# Chlorocebus sabaeus Helicase, lymphoid specific (HELLS) [A0A0D9R1J1]

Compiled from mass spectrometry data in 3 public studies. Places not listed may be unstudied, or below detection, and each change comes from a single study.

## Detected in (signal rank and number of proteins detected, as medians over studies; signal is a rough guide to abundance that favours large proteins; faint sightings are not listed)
- COS-7 cells; rank 1500 of 7900 (1 study)
- Vero E6 cells; rank 1300 of 5100 (2 studies, 820 to 1700)
- Vero E6 cells (Chlorocebus sabaeus with Severe acute respiratory syndrome coronavirus 2); rank 2000 of 5200 (2 studies, 470 to 3500)

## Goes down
- Vero E6 African green monkey kidney cells; SARS-CoV-2 infection (24 h) vs mock: 2.1-fold (n=3)